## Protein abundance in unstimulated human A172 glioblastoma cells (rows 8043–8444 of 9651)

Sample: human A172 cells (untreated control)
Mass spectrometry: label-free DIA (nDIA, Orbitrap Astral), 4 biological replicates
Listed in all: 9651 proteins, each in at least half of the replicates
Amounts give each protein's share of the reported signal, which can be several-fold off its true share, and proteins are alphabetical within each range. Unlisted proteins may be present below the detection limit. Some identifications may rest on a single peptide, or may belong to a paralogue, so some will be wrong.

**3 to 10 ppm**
gene	protein
ABHD17A	Alpha/beta hydrolase domain-containing protein 17A
ABHD17B	Alpha/beta hydrolase domain-containing protein 17B
ACCS	1-aminocyclopropane-1-carboxylate synthase-like protein 1
ACHE	Acetylcholinesterase
ACOT11	Acyl-coenzyme A thioesterase 11
ACTA1	Actin, alpha skeletal muscle
ADAMTS1	A disintegrin and metalloproteinase with thrombospondin motifs 1
ADAMTS12	A disintegrin and metalloproteinase with thrombospondin motifs 12
ADCK2	Uncharacterized aarF domain-containing protein kinase 2
ADCY9	Adenylate cyclase type 9
ADGRA3	Adhesion G protein-coupled receptor A3
ADGRG2	Adhesion G-protein coupled receptor G2
AMMECR1L	AMMECR1-like protein
AMOTL1	Angiomotin-like protein 1
ANKRD39	Ankyrin repeat domain-containing protein 39
ANKRD61	Ankyrin repeat domain-containing protein 61
ANO8	Anoctamin-8
APBA2	Amyloid-beta A4 precursor protein-binding family A member 2
ARHGAP31	Rho GTPase-activating protein 31
ARHGAP39	Rho GTPase-activating protein 39
ARHGAP42	Rho GTPase-activating protein 42
ARL13B	ADP-ribosylation factor-like protein 13B
ARSD	Arylsulfatase D
ASB6	Ankyrin repeat and SOCS box protein 6
ASXL1	Polycomb group protein ASXL1
ATG14	Beclin 1-associated autophagy-related key regulator
ATP2A3	Sarcoplasmic/endoplasmic reticulum calcium ATPase 3
ATXN7	Ataxin-7
B3GNT2	N-acetyllactosaminide beta-1,3-N-acetylglucosaminyltransferase 2
BBS5	BBSome complex member BBS5
BCL9	B-cell CLL/lymphoma 9 protein
BCLAF3	BCLAF1 and THRAP3 family member 3
BICRA	BRD4-interacting chromatin-remodeling complex-associated protein
BIRC5	Baculoviral IAP repeat-containing protein 5
BMP1	Bone morphogenetic protein 1
BNIP2	BCL2/adenovirus E1B 19 kDa protein-interacting protein 2
BTBD1	BTB/POZ domain-containing protein 1
C18orf32	UPF0729 protein C18orf32
C2orf72	Uncharacterized protein C2orf72
C3orf33	Protein C3orf33
C4orf33	UPF0462 protein C4orf33
C9orf40	Uncharacterized protein C9orf40
CALHM2	Calcium homeostasis modulator protein 2
CASP10	Caspase-10
CASP9	Caspase-9
CBR4	3-oxoacyl-[acyl-carrier-protein] reductase
CCDC14	Coiled-coil domain-containing protein 14
CCDC57	Coiled-coil domain-containing protein 57
CCNQ	Cyclin-Q
CCNT2	Cyclin-T2
CDC6	Cell division control protein 6 homolog
CDK14	Cyclin-dependent kinase 14
CDK2AP1	Cyclin-dependent kinase 2-associated protein 1
CDT1	DNA replication factor Cdt1
CEP112	Centrosomal protein of 112 kDa
CEP128	Centrosomal protein of 128 kDa
CEP152	Centrosomal protein of 152 kDa
CEP20	Centrosomal protein 20
CFAP97	Cilia- and flagella-associated protein 97
CHST12	Carbohydrate sulfotransferase 12
CIB1	Calcium and integrin-binding protein 1
CIBAR1	CBY1-interacting BAR domain-containing protein 1
CLCN6	H(+)/Cl(-) exchange transporter 6
CLDN4	Claudin-4
CLUAP1	Clusterin-associated protein 1
CLYBL	Citramalyl-CoA lyase, mitochondrial
CNOT8	CCR4-NOT transcription complex subunit 8
CNST	Consortin
CORO2B	Coronin-2B
COX8A	Cytochrome c oxidase subunit 8A, mitochondrial
CPEB1	Cytoplasmic polyadenylation element-binding protein 1
CPEB4	Cytoplasmic polyadenylation element-binding protein 4
CRCP	DNA-directed RNA polymerase III subunit RPC9
CREB3L1	Cyclic AMP-responsive element-binding protein 3-like protein 1
CRY2	Cryptochrome-2
CSNK1G1	Casein kinase I isoform gamma-1
CUEDC1	CUE domain-containing protein 1
CYB5D2	Neuferricin
CYP4F11	Cytochrome P450 4F11
DCAF8L2	DDB1- and CUL4-associated factor 8-like protein 2
DDX19B	ATP-dependent RNA helicase DDX19B
DEDD	Death effector domain-containing protein
DES	Desmin
DESI2	Deubiquitinase DESI2
DFFB	DNA fragmentation factor subunit beta
DGKH	Diacylglycerol kinase eta
DHRS13	Dehydrogenase/reductase SDR family member 13
DIRAS3	GTP-binding protein Di-Ras3
DLG3	Disks large homolog 3
DNAJC30	DnaJ homolog subfamily C member 30, mitochondrial
DPH3	Diphthamide biosynthesis protein 3
DTNB	Dystrobrevin beta
DUSP22	Dual specificity protein phosphatase 22
EBI3	Interleukin-27 subunit beta
EDEM2	ER degradation-enhancing alpha-mannosidase-like protein 2
EEIG1	Early estrogen-induced gene 1 protein
EFCAB2	Dynein regulatory complex protein 8
ELF2	ETS-related transcription factor Elf-2
ELFN2	Protein phosphatase 1 regulatory subunit 29
ERC2	ERC protein 2
ERCC8	DNA excision repair protein ERCC-8
ESRRA	Steroid hormone receptor ERR1
ETFRF1	Electron transfer flavoprotein regulatory factor 1
EXT1	Exostosin-1
F13A1	Coagulation factor XIII A chain
FAAP24	Fanconi anemia core complex-associated protein 24
FABP6	Gastrotropin
FAM117A	Protein FAM117A
FAM118B	Protein FAM118B
FAM219B	Protein FAM219B
FAM234B	Protein FAM234B
FBXL16	F-box/LRR-repeat protein 16
FBXO17	F-box only protein 17
FBXW2	F-box/WD repeat-containing protein 2
FEM1C	Protein fem-1 homolog C
FGD4	FYVE, RhoGEF and PH domain-containing protein 4
FGD6	FYVE, RhoGEF and PH domain-containing protein 6
FGFRL1	Fibroblast growth factor receptor-like 1
FHIT	Bis(5'-adenosyl)-triphosphatase
FIRRM	FIGNL1-interacting regulator of recombination and mitosis
FOXC1	Forkhead box protein C1
FOXO3	Forkhead box protein O3
FOXRED2	FAD-dependent oxidoreductase domain-containing protein 2
FUNDC1	FUN14 domain-containing protein 1
FURIN	Furin
FUT11	GDP-fucose protein O-fucosyltransferase 4
GAGE5/GAGE6	G antigen 5
GALNT11	Polypeptide N-acetylgalactosaminyltransferase 11
GAS2L3	GAS2-like protein 3
GDPD1	Lysophospholipase D GDPD1
GDPD3	Lysophospholipase D GDPD3
GK5	Glycerol kinase 5
GLIS3	Zinc finger protein GLIS3
GMNN	Geminin
GNAZ	Guanine nucleotide-binding protein G(z) subunit alpha
GNB5	Guanine nucleotide-binding protein subunit beta-5
GNPTG	N-acetylglucosamine-1-phosphotransferase subunit gamma
GSAP	Gamma-secretase-activating protein
GSTM4	Glutathione S-transferase Mu 4
GXYLT2	Glucoside xylosyltransferase 2
GYPC	Glycophorin-C
HHIPL2	HHIP-like protein 2
HMBOX1	Homeobox-containing protein 1
HOXB6	Homeobox protein Hox-B6
HOXC10	Homeobox protein Hox-C10
HS6ST1	Heparan-sulfate 6-O-sulfotransferase 1
HSD17B2	17-beta-hydroxysteroid dehydrogenase type 2
HSD17B6	17-beta-hydroxysteroid dehydrogenase type 6
HYAL2	Hyaluronidase-2
IBTK	Inhibitor of Bruton tyrosine kinase
IGF1R	Insulin-like growth factor 1 receptor
IGFBP6	Insulin-like growth factor-binding protein 6
ING4	Inhibitor of growth protein 4
INPP5E	Phosphatidylinositol polyphosphate 5-phosphatase type IV
IQCE	IQ domain-containing protein E
ISG20L2	Interferon-stimulated 20 kDa exonuclease-like 2
ITFG2	KICSTOR complex protein ITFG2
ITGA11	Integrin alpha-11
ITPKB	Inositol-trisphosphate 3-kinase B
JAZF1	Juxtaposed with another zinc finger protein 1
JOSD2	Josephin-2
KCTD7	BTB/POZ domain-containing protein KCTD7
KDM6A	Lysine-specific demethylase 6A
KIAA0232	Uncharacterized protein KIAA0232
KIAA0513	Uncharacterized protein KIAA0513
KLF16	Krueppel-like factor 16
KLHDC2	Kelch domain-containing protein 2
KMT5B	Histone-lysine N-methyltransferase KMT5B
LDHD	Probable D-lactate dehydrogenase, mitochondrial
LIME1	Lck-interacting transmembrane adapter 1
LIPT2	Octanoyl-[acyl-carrier-protein]:protein N-octanoyltransferase LIPT2, mitochondrial
LRIG1	Leucine-rich repeats and immunoglobulin-like domains protein 1
LRRC45	Leucine-rich repeat-containing protein 45
LRRC75A	Leucine-rich repeat-containing protein 75A
LTBP1	Latent-transforming growth factor beta-binding protein 1
LUM	Lumican
MAGEA6	Melanoma-associated antigen 6
MARCHF7	E3 ubiquitin-protein ligase MARCHF7
MATN3	Matrilin-3
MBD1	Methyl-CpG-binding domain protein 1
MCC	Colorectal mutant cancer protein
MCF2L	Guanine nucleotide exchange factor DBS
MCM10	Protein MCM10 homolog
MDM4	Protein Mdm4
METTL18	Histidine protein methyltransferase 1 homolog
MFSD11	UNC93-like protein MFSD11
MFSD8	Major facilitator superfamily domain-containing protein 8
MIER3	Mesoderm induction early response protein 3
MINDY4	Probable ubiquitin carboxyl-terminal hydrolase MINDY-4
MKRN1	E3 ubiquitin-protein ligase makorin-1
MLLT3	Protein AF-9
MMP15	Matrix metalloproteinase-15
MMP2	72 kDa type IV collagenase
MOB3C	MOB kinase activator 3C
MON1A	Vacuolar fusion protein MON1 homolog A
MSL3	MSL complex subunit 3
MTAP	S-methyl-5'-thioadenosine phosphorylase
MTFR1	Mitochondrial fission regulator 1
MTNAP1	Mitochondrial nucleoid-associated protein 1
MTRF1	Peptide chain release factor 1, mitochondrial
MTRFR	Mitochondrial translation release factor in rescue
MTUS1	Microtubule-associated tumor suppressor 1
MUC15	Mucin-15
MX2	Interferon-induced GTP-binding protein Mx2
MYH1	Myosin-1
MYO15B	Unconventional myosin-XVB
N4BP2	NEDD4-binding protein 2
NAALADL2	Inactive N-acetylated-alpha-linked acidic dipeptidase-like protein 2
NCOA1	Nuclear receptor coactivator 1
NCOA4	Nuclear receptor coactivator 4
NDRG4	Protein NDRG4
NDST2	Bifunctional heparan sulfate N-deacetylase/N-sulfotransferase 2
NECTIN1	Nectin-1
NEDD9	Enhancer of filamentation 1
NEK4	Serine/threonine-protein kinase Nek4
NEO1	Neogenin
NFATC3	Nuclear factor of activated T-cells, cytoplasmic 3
NIN	Ninein
NLGN4Y	Neuroligin-4, Y-linked
NOG	Noggin
NTAQ1	Protein N-terminal glutamine amidohydrolase
OGFOD2	2-oxoglutarate and iron-dependent oxygenase domain-containing protein 2
OLFML2A	Olfactomedin-like protein 2A
ORMDL3	ORM1-like protein 3
PAGE5	P antigen family member 5
PAOX	Peroxisomal N(1)-acetyl-spermine/spermidine oxidase
PARD6B	Partitioning defective 6 homolog beta
PCDH1	Protocadherin-1
PCDH7	Protocadherin-7
PCDHB9	Protocadherin beta-9
PCDHGB5	Protocadherin gamma-B5
PCGF5	Polycomb group RING finger protein 5
PDE8B	High affinity cAMP-specific and IBMX-insensitive 3',5'-cyclic phosphodiesterase 8B
PEX2	Peroxisome biogenesis factor 2
PEX26	Peroxisome assembly protein 26
PGAP6	Post-GPI attachment to proteins factor 6
PIGB	GPI alpha-1,2-mannosyltransferase 3
PIGH	Phosphatidylinositol N-acetylglucosaminyltransferase subunit H
PJA1	E3 ubiquitin-protein ligase Praja-1
PLCD4	1-phosphatidylinositol 4,5-bisphosphate phosphodiesterase delta-4
PLEKHA8	Pleckstrin homology domain-containing family A member 8
PLSCR1	Phospholipid scramblase 1
POLL	DNA polymerase lambda
POLM	DNA-directed DNA/RNA polymerase mu
POLQ	DNA polymerase theta
POLR3GL	DNA-directed RNA polymerase III subunit RPC7-like
PPP1R3F	Protein phosphatase 1 regulatory subunit 3F
PPP4R4	Serine/threonine-protein phosphatase 4 regulatory subunit 4
PRKX	cAMP-dependent protein kinase catalytic subunit PRKX
PRMT2	Protein arginine N-methyltransferase 2
PROSER1	Proline and serine-rich protein 1
PRRT3	Proline-rich transmembrane protein 3
PSEN2	Presenilin-2
PTCD2	Pentatricopeptide repeat-containing protein 2, mitochondrial
PTPN13	Tyrosine-protein phosphatase non-receptor type 13
PTPRG	Receptor-type tyrosine-protein phosphatase gamma
PUSL1	tRNA pseudouridine synthase-like 1
R3HDM2	R3H domain-containing protein 2
RBL2	Retinoblastoma-like protein 2
RELB	Transcription factor RelB
RESF1	Retroelement silencing factor 1
RFX2	DNA-binding protein RFX2
RFX7	DNA-binding protein RFX7
RGS17	Regulator of G-protein signaling 17
RINL	Ras and Rab interactor-like protein
RNF113A	E3 ubiquitin-protein ligase RNF113A
RNF13	E3 ubiquitin-protein ligase RNF13
RNF135	E3 ubiquitin-protein ligase RNF135
RNF146	E3 ubiquitin-protein ligase RNF146
RNF41	E3 ubiquitin-protein ligase NRDP1
RNF6	E3 ubiquitin-protein ligase RNF6
RNFT2	E3 ubiquitin-protein ligase RNFT2
RNLS	Renalase
RXYLT1	Ribitol-5-phosphate xylosyltransferase 1
SALL3	Sal-like protein 3
SAMTOR	S-adenosylmethionine sensor upstream of mTORC1
SCAND1	SCAN domain-containing protein 1
SCAPER	S phase cyclin A-associated protein in the endoplasmic reticulum
SCARA3	Scavenger receptor class A member 3
SECISBP2	Selenocysteine insertion sequence-binding protein 2
SEMA3A	Semaphorin-3A
SENP6	Sentrin-specific protease 6
SERGEF	Secretion-regulating guanine nucleotide exchange factor
SERINC3	Serine incorporator 3
SETD1B	Histone-lysine N-methyltransferase SETD1B
SFMBT1	Scm-like with four MBT domains protein 1
SFR1	Swi5-dependent recombination DNA repair protein 1 homolog
SFT2D1	Vesicle transport protein SFT2A
SGMS1	Phosphatidylcholine:ceramide cholinephosphotransferase 1
SH3RF3	E3 ubiquitin-protein ligase SH3RF3
SIK1B	Putative serine/threonine-protein kinase SIK1B
SIMC1	SUMO-interacting motif-containing protein 1
SIRT7	NAD-dependent protein deacetylase sirtuin-7
SIX4	Homeobox protein SIX4
SLC12A6	Solute carrier family 12 member 6
SLC16A2	Monocarboxylate transporter 8
SLC22A23	Solute carrier family 22 member 23
SLC25A28	Mitoferrin-2
SLC25A52	Mitochondrial nicotinamide adenine dinucleotide transporter SLC25A52
SLC26A11	Sodium-independent sulfate anion transporter
SLC29A3	Equilibrative nucleoside transporter 3
SLC2A2	Solute carrier family 2, facilitated glucose transporter member 2
SLC35B1	Solute carrier family 35 member B1
SLC35F5	Solute carrier family 35 member F5
SLC37A4	Glucose-6-phosphate exchanger SLC37A4
SLC6A9	Sodium- and chloride-dependent glycine transporter 1
SLC7A11	Cystine/glutamate transporter
SLC7A6OS	Probable RNA polymerase II nuclear localization protein SLC7A6OS
SLC9A2	Sodium/hydrogen exchanger 2
SLF2	SMC5-SMC6 complex localization factor protein 2
SLX4IP	Protein SLX4IP
SNAPC1	snRNA-activating protein complex subunit 1
SNN	Stannin
SNRK	SNF-related serine/threonine-protein kinase
SNRNP35	U11/U12 small nuclear ribonucleoprotein 35 kDa protein
SORBS1	Sorbin and SH3 domain-containing protein 1
SOX4	Transcription factor SOX-4
SPA17	Sperm surface protein Sp17
SPRYD3	SPRY domain-containing protein 3
SPTB	Spectrin beta chain, erythrocytic
SPTBN4	Spectrin beta chain, non-erythrocytic 4
ST7L	Suppressor of tumorigenicity 7 protein-like
STK35	Serine/threonine-protein kinase 35
STOML1	Stomatin-like protein 1
STRIP2	Striatin-interacting protein 2
STYX	Serine/threonine/tyrosine-interacting protein
SUV39H2	Histone-lysine N-methyltransferase SUV39H2
SWI5	DNA repair protein SWI5 homolog
SYTL4	Synaptotagmin-like protein 4
TADA2A	Transcriptional adapter 2-alpha
TASP1	Threonine aspartase 1
TATDN2	3'-5' RNA nuclease TATDN2
TBC1D12	TBC1 domain family member 12
TCF7L2	Transcription factor 7-like 2
TEF	Thyrotroph embryonic factor
TENM1	Teneurin-1
TENT4A	Terminal nucleotidyltransferase 4A
TEPSIN	AP-4 complex accessory subunit Tepsin
TGIF2	Homeobox protein TGIF2
TIAM1	Rho guanine nucleotide exchange factor TIAM1
TICAM1	TIR domain-containing adapter molecule 1
TICAM2	TIR domain-containing adapter molecule 2
TLCD3A	TLC domain-containing protein 3A
TMEM129	E3 ubiquitin-protein ligase TM129
TMEM161A	Transmembrane protein 161A
TMEM164	Transmembrane protein 164
TMEM208	Transmembrane protein 208
TMEM222	Transmembrane protein 222
TMEM243	Transmembrane protein 243
TMEM254	Transmembrane protein 254
TMEM39A	Transmembrane protein 39A
TPCN1	Two pore channel protein 1
TRAF3	TNF receptor-associated factor 3
TRAK2	Trafficking kinesin-binding protein 2
TRDMT1	tRNA (cytosine(38)-C(5))-methyltransferase
TRERF1	Transcriptional-regulating factor 1
TRIM44	Tripartite motif-containing protein 44
TRPM7	Transient receptor potential cation channel subfamily M member 7
TSHZ3	Teashirt homolog 3
TTC39B	Tetratricopeptide repeat protein 39B
TTC8	Tetratricopeptide repeat protein 8
TUSC1	Tumor suppressor candidate gene 1 protein
TXNDC11	Thioredoxin domain-containing protein 11
UBE2F	NEDD8-conjugating enzyme UBE2F
UBIAD1	UbiA prenyltransferase domain-containing protein 1
UBL3	Ubiquitin-like protein 3
UBOX5	RING finger protein 37
UBXN2B	UBX domain-containing protein 2B
ULBP3	UL16-binding protein 3
UNC13B	Protein unc-13 homolog B
USP1	Ubiquitin carboxyl-terminal hydrolase 1
UTP23	rRNA-processing protein UTP23 homolog
VPS9D1	VPS9 domain-containing protein 1
VSIR	V-type immunoglobulin domain-containing suppressor of T-cell activation
WDFY2	WD repeat and FYVE domain-containing protein 2
WDR24	GATOR2 complex protein WDR24
WDR83	WD repeat domain-containing protein 83
WHAMM	WASP homolog-associated protein with actin, membranes and microtubules
WHR1	Winged helix repair factor 1
WRAP73	WD repeat-containing protein WRAP73
WWC1	Protein KIBRA
ZBED5	Zinc finger BED domain-containing protein 5
ZBTB38	Zinc finger and BTB domain-containing protein 38
ZC3H12C	Probable ribonuclease ZC3H12C
ZC3H3	Zinc finger CCCH domain-containing protein 3
ZC3H8	Zinc finger CCCH domain-containing protein 8
ZFAND5	AN1-type zinc finger protein 5
ZFYVE27	Protrudin
ZNF131	Zinc finger protein 131
ZNF324	Zinc finger protein 324A
ZNF408	Zinc finger protein 408
ZNF45	Zinc finger protein 45
ZNF503	Zinc finger protein 503
ZNF526	Zinc finger protein 526
ZNF564	Zinc finger protein 564
ZNF595	Zinc finger protein 595
ZNF845	Zinc finger protein 845
ZRANB1	Ubiquitin thioesterase ZRANB1
ZRSR2	U2 small nuclear ribonucleoprotein auxiliary factor 35 kDa subunit-related protein 2
ZSWIM1	Zinc finger SWIM domain-containing protein 1
ZSWIM3	Zinc finger SWIM domain-containing protein 3
ZUP1	Zinc finger-containing ubiquitin peptidase 1